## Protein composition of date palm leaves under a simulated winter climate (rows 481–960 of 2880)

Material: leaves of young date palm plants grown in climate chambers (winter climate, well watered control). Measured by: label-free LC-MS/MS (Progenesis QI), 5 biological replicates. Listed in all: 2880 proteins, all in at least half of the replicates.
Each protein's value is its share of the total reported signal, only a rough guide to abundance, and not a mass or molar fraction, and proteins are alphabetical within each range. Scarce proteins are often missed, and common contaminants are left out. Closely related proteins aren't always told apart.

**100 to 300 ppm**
- XP_008775309.1 probable carboxylesterase 12
- XP_008775375.1 AB hydrolase superfamily protein YfhM-like
- XP_008775427.1 V-type proton ATPase subunit C-like
- XP_008775517.1 phosphoglucomutase, cytoplasmic 2 isoform X1
- XP_008775669.1 translocase of chloroplast 34, chloroplastic-like
- XP_008775978.1 protochlorophyllide reductase-like
- XP_008776060.2 glucose-1-phosphate adenylyltransferase large subunit 1, chloroplastic-like
- XP_008776174.1 LOW QUALITY PROTEIN: ankyrin repeat domain-containing protein 2A-like
- XP_008776303.1 putative quinone-oxidoreductase homolog, chloroplastic isoform X2
- XP_008776364.1 acyl-CoA-binding protein-like
- XP_008776411.1 28 kDa ribonucleoprotein, chloroplastic
- XP_008776458.1 NAD(P)H-quinone oxidoreductase subunit S, chloroplastic
- XP_008776466.1 transaldolase-like
- XP_008776620.1 50S ribosomal protein L24, chloroplastic
- XP_008776724.1 40S ribosomal protein S17-like
- XP_008776797.1 uncharacterized protein LOC103696853
- XP_008777192.1 60S ribosomal protein L8-like
- XP_008777552.1 cysteine desulfurase, mitochondrial-like
- XP_008777580.1 flavonol sulfotransferase-like
- XP_008778292.1 thylakoid lumenal 16.5 kDa protein, chloroplastic, partial
- XP_008778647.1 amidase 1-like
- XP_008778752.1 probable glutathione S-transferase parA
- XP_008779275.1 glucose-6-phosphate 1-dehydrogenase 2, chloroplastic-like, partial
- XP_008779330.1 protein GrpE-like isoform X1
- XP_008780623.1 superoxide dismutase
- XP_008781484.1 3-hydroxyacyl-[acyl-carrier-protein] dehydratase FabZ-like
- XP_008781499.1 V-type proton ATPase 16 kDa proteolipid subunit
- XP_008781745.1 V-type proton ATPase catalytic subunit A
- XP_008781974.1 22.0 kDa class IV heat shock protein-like
- XP_008782881.1 rhodanese-like domain-containing protein 9, chloroplastic
- XP_008783019.1 heterogeneous nuclear ribonucleoprotein 1-like
- XP_008783214.1 plasma membrane-associated cation-binding protein 1-like
- XP_008783332.1 alanine aminotransferase 2
- XP_008783367.1 patellin-3-like
- XP_008783547.1 subtilisin-like protease SBT3.9
- XP_008783578.1 FAM10 family protein At4g22670
- XP_008783594.1 V-type proton ATPase subunit a3-like
- XP_008783622.1 photosynthetic NDH subunit of lumenal location 2, chloroplastic-like
- XP_008783799.1 adenylate kinase 4
- XP_008783994.1 copper transport protein ATX1
- XP_008784191.1 glycine-rich protein 2-like
- XP_008784201.1 long chain acyl-CoA synthetase 9, chloroplastic-like
- XP_008784603.1 uncharacterized protein LOC103703506 isoform X1
- XP_008784643.1 uncharacterized protein LOC103703539
- XP_008784707.1 10 kDa chaperonin-like
- XP_008784919.1 soluble inorganic pyrophosphatase
- XP_008785413.1 phosphomethylpyrimidine synthase, chloroplastic isoform X1
- XP_008785734.2 thioredoxin-like protein AAED1, chloroplastic
- XP_008786343.1 phosphoenolpyruvate carboxykinase
- XP_008786485.1 protein TIC 40, chloroplastic isoform X1
- XP_008786556.1 ATP-dependent Clp protease proteolytic subunit 3, chloroplastic-like
- XP_008786559.1 thylakoid membrane protein slr0575
- XP_008786579.1 eukaryotic peptide chain release factor GTP-binding subunit ERF3A-like
- XP_008786768.1 protein SAD1/UNC-84 domain protein 1-like
- XP_008787761.1 dnaJ protein homolog
- XP_008787955.1 formate dehydrogenase, mitochondrial
- XP_008788082.1 2-oxoglutarate dehydrogenase, mitochondrial-like
- XP_008788183.1 fructokinase-1-like
- XP_008788360.1 primary amine oxidase-like
- XP_008788434.1 T-complex protein 1 subunit zeta 1
- XP_008788531.1 elongation factor P
- XP_008788552.1 psbP domain-containing protein 6, chloroplastic
- XP_008788886.1 chaperone protein dnaJ A6, chloroplastic-like
- XP_008788994.1 glutathione S-transferase DHAR2-like
- XP_008789172.1 40S ribosomal protein S28
- XP_008789291.1 formate--tetrahydrofolate ligase
- XP_008789436.1 glutathione reductase, cytosolic
- XP_008789498.1 uncharacterized protein LOC103706976
- XP_008789650.1 5-methyltetrahydropteroyltriglutamate--homocysteine methyltransferase 1-like
- XP_008789904.1 sucrose synthase 4
- XP_008790007.1 peroxidase P7-like
- XP_008790008.1 peroxidase P7-like
- XP_008790151.1 phospholipid hydroperoxide glutathione peroxidase 1, chloroplastic-like
- XP_008791216.1 protein usf-like
- XP_008791396.1 UBP1-associated protein 2C-like
- XP_008791536.1 aquaporin PIP2-4-like isoform X1
- XP_008791620.1 heat shock 70 kDa protein, mitochondrial
- XP_008791916.1 26S proteasome non-ATPase regulatory subunit 11 homolog
- XP_008792044.1 2-alkenal reductase (NADP(+)-dependent)-like isoform X1
- XP_008792156.1 glucose-6-phosphate 1-dehydrogenase, cytoplasmic isoform-like
- XP_008792458.1 14 kDa zinc-binding protein
- XP_008792482.1 50S ribosomal protein L10, chloroplastic-like
- XP_008792556.1 formamidase-like isoform X2
- XP_008792787.1 ran-binding protein 1 homolog b-like
- XP_008792864.1 aldehyde dehydrogenase family 7 member A1
- XP_008793460.1 heat shock 70 kDa protein 14-like
- XP_008793778.1 pyruvate dehydrogenase E1 component subunit alpha, mitochondrial-like
- XP_008793957.1 heparanase-like protein 3
- XP_008794041.1 peptidyl-prolyl cis-trans isomerase FKBP16-4, chloroplastic isoform X1
- XP_008794577.1 11S globulin seed storage protein 2-like
- XP_008794597.1 probable sucrose-phosphate synthase 2
- XP_008794650.1 glycine-rich RNA-binding protein 4, mitochondrial-like
- XP_008794657.1 70 kDa peptidyl-prolyl isomerase-like
- XP_008794735.1 glucose-1-phosphate adenylyltransferase small subunit, chloroplastic/amyloplastic
- XP_008795370.1 protein-ribulosamine 3-kinase, chloroplastic-like isoform X1
- XP_008795374.1 peroxisomal membrane protein 11D-like
- XP_008795892.1 CBS domain-containing protein CBSX1, chloroplastic-like isoform X1
- XP_008796181.1 4-alpha-glucanotransferase DPE2 isoform X1
- XP_008796612.1 low-temperature-induced cysteine proteinase
- XP_008796746.1 LOW QUALITY PROTEIN: membrane steroid-binding protein 2
- XP_008796849.1 hsp70-Hsp90 organizing protein 3
- XP_008797052.1 peroxiredoxin-2F, mitochondrial
- XP_008797271.1 zeaxanthin epoxidase, chloroplastic
- XP_008797285.1 mitochondrial phosphate carrier protein 3, mitochondrial-like
- XP_008797386.1 LOW QUALITY PROTEIN: KH domain-containing protein At4g18375-like
- XP_008797461.1 LOW QUALITY PROTEIN: calreticulin-like
- XP_008797647.1 omega-amidase, chloroplastic
- XP_008797696.1 uncharacterized protein LOC103712833
- XP_008797697.1 putative uncharacterized protein YDL057W
- XP_008797868.1 uncharacterized protein LOC103712932
- XP_008797929.1 60S ribosomal protein L23A-like
- XP_008798241.1 gamma-aminobutyrate transaminase 1, mitochondrial, partial
- XP_008798743.1 cell division protein FtsZ homolog 1, chloroplastic-like isoform X1
- XP_008799641.1 NADP-dependent glyceraldehyde-3-phosphate dehydrogenase
- XP_008800034.1 aconitate hydratase, cytoplasmic-like
- XP_008800496.1 uncharacterized protein At5g39570
- XP_008801005.1 uncharacterized protein LOC103715221
- XP_008801178.1 ankyrin repeat domain-containing protein 2A-like
- XP_008801655.1 methyl-CpG-binding domain-containing protein 11-like
- XP_008801748.1 psbP domain-containing protein 1, chloroplastic isoform X1
- XP_008801996.1 peptidyl-prolyl cis-trans isomerase CYP38, chloroplastic-like
- XP_008802271.1 GDP-mannose 3,5-epimerase 2-like
- XP_008802314.1 oxygen-dependent coproporphyrinogen-III oxidase, chloroplastic-like
- XP_008802475.1 protein STRICTOSIDINE SYNTHASE-LIKE 4-like
- XP_008802612.1 uncharacterized protein LOC103716409 isoform X2
- XP_008802630.1 T-complex protein 1 subunit epsilon
- XP_008802808.1 uncharacterized protein LOC103716547
- XP_008803091.1 glutathione S-transferase U17-like
- XP_008803228.1 ruBisCO large subunit-binding protein subunit beta, chloroplastic-like
- XP_008803854.1 external alternative NAD(P)H-ubiquinone oxidoreductase B2, mitochondrial isoform X1
- XP_008803906.1 prohibitin-3, mitochondrial-like
- XP_008803953.1 eukaryotic initiation factor 4A-3
- XP_008803987.1 40S ribosomal protein S13
- XP_008804419.1 serine protease SPPA, chloroplastic
- XP_008804829.1 cell division protein FtsZ homolog 2-1, chloroplastic
- XP_008805183.1 1,2-dihydroxy-3-keto-5-methylthiopentene dioxygenase 1
- XP_008805761.1 probable glutathione S-transferase GSTF1
- XP_008805947.2 peptidyl-prolyl cis-trans isomerase FKBP13, chloroplastic
- XP_008806674.1 ferredoxin-thioredoxin reductase, variable chain-like
- XP_008806875.1 oxalate--CoA ligase
- XP_008807049.1 14 kDa proline-rich protein DC2.15-like
- XP_008807478.1 28 kDa ribonucleoprotein, chloroplastic-like isoform X1
- XP_008807724.1 V-type proton ATPase subunit D-like
- XP_008808403.1 proteasome subunit alpha type-7 isoform X1
- XP_008808420.1 mitochondrial outer membrane protein porin 1-like
- XP_008808704.1 NHL repeat-containing protein 2 isoform X2
- XP_008809285.1 uncharacterized protein At4g15545 isoform X1
- XP_008810067.1 photosystem II reaction center PSB28 protein, chloroplastic
- XP_008810191.1 importin subunit alpha-1b-like
- XP_008810272.1 violaxanthin de-epoxidase, chloroplastic
- XP_008810337.1 uncharacterized protein LOC103721778
- XP_008810705.1 heat shock 70 kDa protein, mitochondrial-like
- XP_008810807.1 chaperonin CPN60-2, mitochondrial
- XP_008811076.1 thioredoxin X, chloroplastic
- XP_008811696.1 superoxide dismutase
- XP_008812549.1 perakine reductase-like
- XP_008812808.1 glutathione S-transferase DHAR3, chloroplastic-like
- XP_008812863.1 uncharacterized protein LOC103723663
- XP_008812989.1 aspartate-semialdehyde dehydrogenase-like
- XP_008813058.1 senescence-associated protein DIN1 isoform X1
- XP_008813741.1 bifunctional 3-dehydroquinate dehydratase/shikimate dehydrogenase, chloroplastic isoform X1
- XP_017695834.1 enhancer of mRNA-decapping protein 4-like isoform X1
- XP_017696171.1 probable aldo-keto reductase 2
- XP_017696604.1 glycine--tRNA ligase, mitochondrial 1-like
- XP_017696744.1 probable fructose-bisphosphate aldolase 3, chloroplastic
- XP_017697776.1 psbP domain-containing protein 3, chloroplastic
- XP_017698982.1 multiple organellar RNA editing factor 9, chloroplastic-like
- XP_017699548.1 uncharacterized protein At4g06744-like
- XP_017699619.1 presequence protease 2, chloroplastic/mitochondrial-like
- XP_017699832.1 peptide methionine sulfoxide reductase B5-like isoform X1
- XP_017701272.1 tripeptidyl-peptidase 2
- XP_017701332.1 probable aquaporin PIP2-6
- YP_003540972.1 30S ribosomal protein S19 (chloroplast)
- YP_005090375.1 ATP synthase F0 subunit 4 (mitochondrion)

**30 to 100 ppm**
- Q8L5D8 Profilin
- XP_008775040.1 NADH dehydrogenase [ubiquinone] 1 alpha subcomplex subunit 6
- XP_008775094.1 cinnamoyl-CoA reductase 1-like
- XP_008775182.1 50S ribosomal protein L18, chloroplastic, partial
- XP_008775276.1 flowering locus K homology domain
- XP_008775398.1 cell division protein FtsY homolog, chloroplastic
- XP_008775505.1 protein LHCP TRANSLOCATION DEFECT
- XP_008775532.1 cysteine proteinase 1-like
- XP_008775605.1 acyl-CoA-binding protein
- XP_008775651.1 thioredoxin O, mitochondrial-like isoform X1
- XP_008775812.1 peroxisomal fatty acid beta-oxidation multifunctional protein-like
- XP_008775993.1 bifunctional epoxide hydrolase 2-like isoform X1
- XP_008776005.1 glycine--tRNA ligase, chloroplastic/mitochondrial 2 isoform X1
- XP_008776115.1 40S ribosomal protein S7-like
- XP_008776363.1 uncharacterized protein LOC103696486
- XP_008776568.1 THO complex subunit 4A-like
- XP_008776939.2 fe-S cluster assembly factor HCF101, chloroplastic isoform X1
- XP_008776997.1 LOW QUALITY PROTEIN: alpha-1,4 glucan phosphorylase L isozyme, chloroplastic/amyloplastic
- XP_008777084.1 oxysterol-binding protein-related protein 3A-like
- XP_008777412.1 tropinone reductase homolog At5g06060-like
- XP_008777464.1 26S proteasome non-ATPase regulatory subunit 6
- XP_008777519.1 translocase of chloroplast 159, chloroplastic-like
- XP_008777641.1 small heat shock protein, chloroplastic-like isoform X1
- XP_008777796.1 peroxidase 3-like
- XP_008777804.2 LOW QUALITY PROTEIN: 4-coumarate--CoA ligase-like 4
- XP_008777816.1 inositol monophosphatase 3 isoform X1
- XP_008777919.1 IAA-amino acid hydrolase ILR1-like 1
- XP_008777989.1 2-carboxy-D-arabinitol-1-phosphatase-like
- XP_008778047.2 probable alpha-glucosidase Os06g0675700
- XP_008778133.1 transaldolase-like
- XP_008778217.1 quinone oxidoreductase PIG3 isoform X2
- XP_008778223.1 ATP-citrate synthase alpha chain protein 2
- XP_008778302.1 protein ABCI7, chloroplastic-like
- XP_008778395.1 5-methyltetrahydropteroyltriglutamate--homocysteine methyltransferase 1-like
- XP_008778614.1 hexokinase-2-like
- XP_008778664.1 enolase-like
- XP_008778825.2 uncharacterized protein At2g34460, chloroplastic
- XP_008778889.2 1,2-dihydroxy-3-keto-5-methylthiopentene dioxygenase 1-like, partial
- XP_008779118.1 histone deacetylase HDT2-like
- XP_008779372.1 uncharacterized protein LOC103699096
- XP_008779401.1 peptidyl-prolyl cis-trans isomerase CYP19-3
- XP_008779409.1 proteasome subunit alpha type-1-B-like
- XP_008779693.1 pathogenesis-related protein STH-21-like, partial
- XP_008780593.1 glutathione S-transferase F9-like, partial
- XP_008780838.1 40S ribosomal protein S27-2
- XP_008780865.1 40S ribosomal protein S16-like
- XP_008780878.1 apoptotic chromatin condensation inducer in the nucleus
- XP_008781054.1 nitrogen regulatory protein P-II homolog
- XP_008781204.1 14-3-3-like protein
- XP_008781689.1 stromal processing peptidase, chloroplastic isoform X1
- XP_008781942.1 2-dehydro-3-deoxyphosphooctonate aldolase
- XP_008782131.1 eukaryotic translation initiation factor 3 subunit I-like
- XP_008782168.1 14-3-3 protein 6-like
- XP_008782229.1 DAZ-associated protein 1
- XP_008782406.1 protein CROWDED NUCLEI 1-like
- XP_008782416.1 LOW QUALITY PROTEIN: RAN GTPase-activating protein 1-like
- XP_008782763.1 uncharacterized protein LOC103702207
- XP_008782777.1 probable nucleoredoxin 1-1
- XP_008782861.1 zinc finger CCCH domain-containing protein 14
- XP_008782907.1 ADP,ATP carrier protein 1, mitochondrial-like
- XP_008783063.1 uncharacterized protein At1g32220, chloroplastic-like isoform X1
- XP_008783141.1 nicotianamine aminotransferase A-like
- XP_008783760.1 methyltransferase-like protein 7A
- XP_008783929.1 uncharacterized protein LOC103703017
- XP_008784030.1 signal recognition particle 54 kDa protein, chloroplastic isoform X1
- XP_008784256.1 protease Do-like 8, chloroplastic isoform X1
- XP_008784371.1 uncharacterized protein LOC103703333
- XP_008784388.1 peptide methionine sulfoxide reductase B1, chloroplastic isoform X1
- XP_008784530.1 heat shock cognate 70 kDa protein 2
- XP_008784622.1 putative cinnamyl alcohol dehydrogenase 4 isoform X1
- XP_008784764.1 alpha carbonic anhydrase 7-like isoform X1
- XP_008785062.1 phosphomannomutase/phosphoglucomutase-like isoform X1
- XP_008785173.1 heterogeneous nuclear ribonucleoprotein 1-like
- XP_008785253.1 adenosine kinase 2-like
- XP_008785408.1 26S proteasome non-ATPase regulatory subunit 7 homolog A isoform X1
- XP_008785487.1 ADP,ATP carrier protein 2, chloroplastic-like
- XP_008785511.1 uracil phosphoribosyltransferase-like isoform X2
- XP_008785731.1 probable zinc metallopeptidase EGY3, chloroplastic
- XP_008785919.1 ketol-acid reductoisomerase, chloroplastic-like
- XP_008785982.1 ATP synthase subunit gamma, mitochondrial-like
- XP_008786283.1 protein mago nashi homolog
- XP_008786323.1 29 kDa ribonucleoprotein A, chloroplastic
- XP_008786326.1 heat shock 70 kDa protein 15-like
- XP_008786455.1 probable carboxylesterase 18
- XP_008786827.1 dihydropyrimidinase-like
- XP_008787008.1 transaldolase
- XP_008787014.1 thylakoid lumenal protein TL20.3, chloroplastic isoform X1
- XP_008787043.1 aminoacylase-1 isoform X1
- XP_008787354.1 thiosulfate/3-mercaptopyruvate sulfurtransferase 1, mitochondrial-like
- XP_008787656.1 oxygen-evolving enhancer protein 1, chloroplastic-like isoform X2
- XP_008788111.1 26S protease regulatory subunit 6B homolog
- XP_008788181.1 proteasome subunit beta type-4-like
- XP_008788191.1 peptidyl-prolyl cis-trans isomerase FKBP16-3, chloroplastic
- XP_008788336.1 leucine--tRNA ligase, cytoplasmic
- XP_008788338.1 beta-glucosidase 4, partial
- XP_008788516.1 uncharacterized aarF domain-containing protein kinase At5g05200, chloroplastic
- XP_008788770.1 probable adenylate kinase 5, chloroplastic
- XP_008788880.1 uncharacterized protein LOC103706525
- XP_008788962.1 heat shock protein 90-5, chloroplastic-like isoform X2
- XP_008789026.1 arginine--tRNA ligase, cytoplasmic-like isoform X1
- XP_008789027.1 thioredoxin-like protein AAED1, chloroplastic
- XP_008789093.1 phosphoinositide phospholipase C 2-like isoform X1
- XP_008789337.1 aspartate aminotransferase, cytoplasmic
- XP_008789620.1 V-type proton ATPase catalytic subunit A-like isoform X1
- XP_008789676.1 FGGY carbohydrate kinase domain-containing protein isoform X1
- XP_008789873.1 translationally-controlled tumor protein homolog isoform X1
- XP_008789927.1 aspartate aminotransferase, mitochondrial-like
- XP_008790036.1 eukaryotic translation initiation factor 4G-like isoform X1
- XP_008790282.1 50S ribosomal protein L5, chloroplastic
- XP_008790463.1 mitochondrial import receptor subunit TOM40-1-like
- XP_008790590.1 calreticulin-3-like
- XP_008790630.1 aspartate-semialdehyde dehydrogenase-like
- XP_008790634.1 3-oxo-Delta(4,5)-steroid 5-beta-reductase-like
- XP_008790693.1 light-regulated protein-like
- XP_008790943.1 villin-3-like
- XP_008791004.1 asparagine--tRNA ligase, cytoplasmic 1-like
- XP_008791068.1 GEM-like protein 5
- XP_008791082.1 probable inactive shikimate kinase like 1, chloroplastic
- XP_008791155.1 26S protease regulatory subunit S10B homolog B-like
- XP_008791279.1 ATP-dependent Clp protease proteolytic subunit-related protein 2, chloroplastic
- XP_008791317.1 glycine-rich RNA-binding protein 2, mitochondrial
- XP_008791425.1 long chain acyl-CoA synthetase 4-like
- XP_008791612.1 cytochrome b5
- XP_008791668.1 NAD(P)H-quinone oxidoreductase subunit M, chloroplastic
- XP_008791842.1 non-functional NADPH-dependent codeinone reductase 2-like
- XP_008791855.1 universal stress protein PHOS32
- XP_008792073.1 elongation factor 1-alpha
- XP_008792112.1 26S protease regulatory subunit 8 homolog A-like
- XP_008792164.1 cinnamoyl-CoA reductase 2-like
- XP_008792238.1 protein FATTY ACID EXPORT 3, chloroplastic-like
- XP_008792597.1 serpin-ZXA-like
- XP_008792725.1 probable mitochondrial-processing peptidase subunit beta, mitochondrial
- XP_008792726.1 40S ribosomal protein S19
- XP_008792786.1 protein usf-like
- XP_008792944.1 70 kDa peptidyl-prolyl isomerase-like
- XP_008793050.1 proline iminopeptidase
- XP_008793269.1 17.3 kDa class II heat shock protein-like
- XP_008793700.1 protein IN2-1 homolog B-like isoform X3
- XP_008794537.1 protein SLOW GREEN 1, chloroplastic-like
- XP_008794642.1 selenium-binding protein 1
- XP_008794861.1 uncharacterized protein LOC103710760
- XP_008794874.1 nucleolin
- XP_008794900.1 RNA-binding KH domain-containing protein PEPPER-like
- XP_008794958.1 proteasome subunit alpha type-4
- XP_008795009.1 50S ribosomal protein L21, chloroplastic
- XP_008795195.1 GEM-like protein 1
- XP_008795203.1 nucleoid-associated protein At2g24020, chloroplastic-like
- XP_008795363.2 ABC transporter B family member 28
- XP_008795712.1 ferredoxin--NADP reductase, root isozyme, chloroplastic-like
- XP_008795768.1 pectinesterase-like
- XP_008795896.1 polyadenylate-binding protein 2-like
- XP_008795939.1 isoflavone reductase-like protein
- XP_008796131.1 quinone oxidoreductase 1
- XP_008796227.1 xylose isomerase isoform X1
- XP_008796361.1 cytochrome c1-2, heme protein, mitochondrial-like
- XP_008796482.1 serine carboxypeptidase-like 34 isoform X1
- XP_008796717.1 LOW QUALITY PROTEIN: monothiol glutaredoxin-S11-like
- XP_008796753.1 D-3-phosphoglycerate dehydrogenase 3, chloroplastic-like
- XP_008797107.1 chalcone synthase 1
- XP_008797122.1 uncharacterized protein At4g14100-like
- XP_008797287.1 probable N-succinyldiaminopimelate aminotransferase DapC
- XP_008797470.1 stress-response A/B barrel domain-containing protein UP3
- XP_008797486.1 serine carboxypeptidase-like 50
- XP_008797524.1 50S ribosomal protein L31, chloroplastic
- XP_008797532.1 dihydroflavonol-4-reductase
- XP_008797536.1 NAD(P)H-quinone oxidoreductase subunit U, chloroplastic
- XP_008797642.1 protein DOWNY MILDEW RESISTANCE 6-like
- XP_008797702.1 nucleosome assembly protein 1
- XP_008797876.1 60S ribosomal protein L28-2
- XP_008797942.1 peptidyl-prolyl cis-trans isomerase CYP20-1-like
- XP_008797987.1 pectin acetylesterase 7-like isoform X1
- XP_008798175.1 biotin carboxylase 2, chloroplastic-like
- XP_008798185.1 mannose-specific lectin 3-like
- XP_008798328.1 eukaryotic translation initiation factor 3 subunit D-like
- XP_008798438.1 LOW QUALITY PROTEIN: isocitrate dehydrogenase
- XP_008798763.1 glycerophosphodiester phosphodiesterase GDPDL4-like isoform X1
- XP_008798888.1 lysosomal Pro-X carboxypeptidase-like isoform X1
- XP_008798933.1 nuclear transport factor 2-like
- XP_008799065.1 protein disulfide-isomerase-like
- XP_008799195.1 30S ribosomal protein S17, chloroplastic
- XP_008799325.1 cytochrome P450 71A1-like
- XP_008799451.1 prefoldin subunit 1
- XP_008799490.1 methylthioribose kinase isoform X1
- XP_008799523.1 COP9 signalosome complex subunit 1
- XP_008799620.1 far upstream element-binding protein 2-like
- XP_008799910.1 outer envelope pore protein 24A, chloroplastic-like isoform X2
- XP_008799950.1 nucleoside diphosphate kinase 2, chloroplastic-like
- XP_008800188.1 26S proteasome regulatory subunit 4 homolog A-like
- XP_008800200.1 pyrroline-5-carboxylate reductase-like
- XP_008800235.1 acyl carrier protein 2, mitochondrial-like
- XP_008800358.1 protein THYLAKOID FORMATION1, chloroplastic-like
- XP_008800421.1 uncharacterized protein LOC103714791
- XP_008800445.1 proline--tRNA ligase, cytoplasmic-like
- XP_008800463.1 eukaryotic translation initiation factor 3 subunit L-like
- XP_008800505.1 splicing factor 3B subunit 3-like
- XP_008800517.1 alanine aminotransferase 2-like
- XP_008800539.1 cell division cycle protein 48 homolog
- XP_008800603.1 30S ribosomal protein S10
- XP_008800616.1 heat shock protein 90-6, mitochondrial
- XP_008800823.1 universal stress protein PHOS34-like isoform X1
- XP_008800846.1 bifunctional protein FolD 2
- XP_008800881.1 peptidyl-prolyl cis-trans isomerase CYP38, chloroplastic-like isoform X1
- XP_008800962.1 basic leucine zipper and W2 domain-containing protein 2
- XP_008801045.1 30S ribosomal protein S13, chloroplastic
- XP_008801103.1 uncharacterized protein LOC103715297 isoform X1
- XP_008801121.1 pyruvate dehydrogenase E1 component subunit beta-1, mitochondrial
- XP_008801273.1 ATP sulfurylase 2
- XP_008801573.1 phosphatase IMPL1, chloroplastic isoform X1
- XP_008801625.1 tropinone reductase homolog At5g06060-like
- XP_008801634.1 eukaryotic translation initiation factor 3 subunit G-like
- XP_008801657.1 putative phosphatidylglycerol/phosphatidylinositol transfer protein DDB_G0282179
- XP_008801676.1 non-specific lipid transfer protein GPI-anchored 1
- XP_008801705.1 probable linoleate 9S-lipoxygenase 4
- XP_008801725.1 mitochondrial import receptor subunit TOM20-like
- XP_008801775.1 tyrosine--tRNA ligase, chloroplastic/mitochondrial-like
- XP_008801778.1 monodehydroascorbate reductase 5, mitochondrial isoform X1
- XP_008802497.1 peptidyl-prolyl cis-trans isomerase FKBP20-2, chloroplastic isoform X1
- XP_008802707.2 LOW QUALITY PROTEIN: cytochrome b-c1 complex subunit 7-2-like
- XP_008802766.1 probable mediator of RNA polymerase II transcription subunit 37c
- XP_008802769.1 protease 2
- XP_008802998.1 cysteine desulfurase 1, chloroplastic
- XP_008803056.1 RNA-binding protein 1-like isoform X1
- XP_008803139.1 aldo-keto reductase family 4 member C9-like
- XP_008803433.1 probable acyl-activating enzyme 5, peroxisomal
- XP_008803544.1 tuliposide A-converting enzyme 2, chloroplastic-like
- XP_008803614.1 6-phosphogluconate dehydrogenase, decarboxylating 1-like
- XP_008803984.1 transketolase, chloroplastic-like
- XP_008804777.1 40S ribosomal protein S6
- XP_008804786.1 cytochrome c oxidase subunit 6b-1-like
- XP_008804836.1 60S ribosomal protein L10a
- XP_008804920.1 ATP-dependent Clp protease proteolytic subunit
- XP_008805000.1 UDP-sulfoquinovose synthase, chloroplastic
- XP_008805107.1 probable mitochondrial-processing peptidase subunit beta, mitochondrial
- XP_008805151.1 clathrin heavy chain 1
- XP_008805457.1 citrate synthase, mitochondrial
- XP_008805603.1 protein disulfide isomerase-like 2-3
- XP_008805671.1 upstream activation factor subunit UAF30-like isoform X2
- XP_008805718.1 serine carboxypeptidase-like
- XP_008805796.1 uncharacterized protein YwkD
- XP_008805845.1 kinesin-like protein KCA2
- XP_008805904.1 14-3-3 protein 6-like
- XP_008806027.1 KH domain-containing protein HEN4-like
- XP_008806065.1 cinnamate beta-D-glucosyltransferase-like
- XP_008806238.1 embryonic protein DC-8-like isoform X1
- XP_008806405.1 reactive Intermediate Deaminase A, chloroplastic
- XP_008806412.1 30S ribosomal protein S6 alpha, chloroplastic
- XP_008806650.1 26S proteasome non-ATPase regulatory subunit 2 homolog A-like
- XP_008806897.1 carbonic anhydrase, chloroplastic-like isoform X1
- XP_008806967.1 60S ribosomal protein L10a
- XP_008807129.1 probable cinnamyl alcohol dehydrogenase 6 isoform X1
- XP_008807203.1 protein HHL1, chloroplastic
- XP_008807653.1 isocitrate dehydrogenase
- XP_008807910.1 protein translocase subunit SECA1, chloroplastic
- XP_008808090.1 UPF0061 protein azo1574-like
- XP_008808269.1 nascent polypeptide-associated complex subunit alpha-like protein 4
- XP_008808545.1 photosynthetic NDH subunit of subcomplex B 2, chloroplastic
- XP_008809105.1 psbP domain-containing protein 5, chloroplastic isoform X1
- XP_008809268.1 galactokinase isoform X1
- XP_008809359.1 protease Do-like 5, chloroplastic isoform X1
- XP_008809510.1 uncharacterized protein sll1770
- XP_008809807.1 outer envelope protein 64, chloroplastic
- XP_008809851.1 thiamine thiazole synthase 1, chloroplastic-like
- XP_008809897.1 succinate-semialdehyde dehydrogenase, mitochondrial isoform X2
- XP_008809953.2 polyphenol oxidase, chloroplastic-like
- XP_008810228.1 3-deoxy-manno-octulosonate cytidylyltransferase, mitochondrial-like
- XP_008810258.1 uncharacterized oxidoreductase At4g09670-like
- XP_008810321.1 actin-2-like
- XP_008810339.1 UPF0664 stress-induced protein C29B12.11c
- XP_008810549.1 ADP,ATP carrier protein 1, mitochondrial-like
- XP_008810845.1 nucleoid-associated protein At2g24020, chloroplastic-like
- XP_008811158.1 cinnamoyl-CoA reductase 1
- XP_008811262.1 indole-3-glycerol phosphate synthase, chloroplastic-like
- XP_008811444.1 macrophage migration inhibitory factor homolog
- XP_008811502.1 universal stress protein PHOS32
- XP_008811712.1 uncharacterized protein LOC103722799
- XP_008811786.1 ATP synthase subunit beta, mitochondrial-like
- XP_008811787.1 fruit protein pKIWI502 isoform X1
- XP_008812232.1 2,3-bisphosphoglycerate-independent phosphoglycerate mutase-like
- XP_008812430.1 uncharacterized protein LOC103723322
- XP_008812731.1 110 kDa U5 small nuclear ribonucleoprotein component CLO-like
- XP_008812735.1 sufE-like protein 1, chloroplastic/mitochondrial
- XP_008812984.1 dihydropyrimidine dehydrogenase (NADP(+)), chloroplastic-like
- XP_008813057.1 heterodimeric geranylgeranyl pyrophosphate synthase small subunit, chloroplastic
- XP_008813506.1 eukaryotic translation initiation factor 3 subunit H-like
- XP_008813607.1 ATP synthase subunit gamma, mitochondrial-like
- XP_008813648.1 histone H2AX-like
- XP_008813737.1 superoxide dismutase
- XP_008813832.1 NADP-dependent D-sorbitol-6-phosphate dehydrogenase-like
- XP_017696803.1 uncharacterized protein ycf39
- XP_017698129.1 LOW QUALITY PROTEIN: UDP-glycosyltransferase 89B1-like
- XP_017698564.1 farnesyl pyrophosphate synthase-like isoform X1
- XP_017699037.1 thioredoxin H1-like
- XP_017699245.1 pyruvate, phosphate dikinase 2
- XP_017699620.1 presequence protease 1, chloroplastic/mitochondrial-like
- XP_017700520.1 geranylgeranyl diphosphate reductase, chloroplastic
- XP_017700554.1 protein STRICTOSIDINE SYNTHASE-LIKE 5-like
- XP_017701247.1 LOW QUALITY PROTEIN: photosynthetic NDH subunit of subcomplex B 1, chloroplastic-like
- YP_003540920.1 30S ribosomal protein S2 (chloroplast)
- YP_003540933.1 30S ribosomal protein S4 (chloroplast)
- YP_003540934.1 NADH-plastoquinone oxidoreductase subunit J (chloroplast)
- YP_003540942.1 photosystem I assembly protein ycf4 (chloroplast)
- YP_003540966.1 translational initiation factor 1 (chloroplast)
- YP_003540968.1 50S ribosomal protein L14 (chloroplast)
- YP_003540970.1 30S ribosomal protein S3 (chloroplast)
- YP_003540977.1 30S ribosomal protein S7 (chloroplast)
- YP_005090388.1 cytochrome c oxidase subunit 2 (mitochondrion)